## Os12g0632000 (Glycine-rich RNA-binding protein GRP1A, putative, expressed), Oryza sativa

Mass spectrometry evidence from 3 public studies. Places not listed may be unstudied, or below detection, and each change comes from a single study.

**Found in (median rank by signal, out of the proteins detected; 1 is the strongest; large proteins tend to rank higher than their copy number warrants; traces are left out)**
- seedling [no. 910 of 4200 (1 study)]
- cultured cells [no. 1200 of 1900 (1 study)]

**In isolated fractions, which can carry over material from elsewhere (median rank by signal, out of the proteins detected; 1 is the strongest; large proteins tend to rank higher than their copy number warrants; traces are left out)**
- mature grain, starch granules [no. 98 of 1200 (1 study)]